== Homo sapiens SLC10A4, Sodium/bile acid cotransporter 4 ==

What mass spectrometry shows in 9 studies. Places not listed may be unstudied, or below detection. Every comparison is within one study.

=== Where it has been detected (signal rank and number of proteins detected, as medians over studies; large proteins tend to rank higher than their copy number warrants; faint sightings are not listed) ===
SK-N-BE(2)-C cells: rank 1700 of 4700 (1 study)
SK-N-BE(2) cells: rank 2300 of 5600 (1 study)
SK-N-BE(2) cells (Homo sapiens with Human alphaherpesvirus 3): rank 2300 of 5600 (1 study)
NBL-S cells: rank 2100 of 3900 (1 study)
BE(2)-C cells: rank 4000 of 7400 (1 study)
GP2d cells: rank 3800 of 6200 (1 study)
iPSC-derived neurons: rank 4100 of 6600 (1 study)
KCNR cells: rank 5000 of 8700 (1 study)
Mast97 cells: rank 5200 of 8700 (1 study)
MAST109 cells: rank 5700 of 8700 (1 study)
prefrontal cortex: rank 5600 of 8500 (1 study)

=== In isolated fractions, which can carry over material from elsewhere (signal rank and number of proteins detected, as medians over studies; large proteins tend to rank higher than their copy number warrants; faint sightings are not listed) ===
NBL-S cells, plasma membrane: rank 280 of 4800 (1 study)
neuroblastoma xenograft, plasma membrane: rank 300 of 4300 (1 study)
SK-N-BE(2)-C cells, plasma membrane: rank 620 of 4900 (1 study)
SH-SY5Y cells, plasma membrane: rank 640 of 4600 (1 study)
IMR-5 cells, plasma membrane: rank 890 of 4500 (1 study)
NB-EBC1 cells, plasma membrane: rank 950 of 5000 (1 study)
NLF cells, plasma membrane: rank 1200 of 4300 (1 study)
NGP cells, plasma membrane: rank 1600 of 5500 (1 study)

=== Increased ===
lysosomes isolated by Lyso-IP from human K562 CRISPRi cells (total lysosomal extract); MYLIP knockdown vs non-targeting control: 1.6-fold (n=3)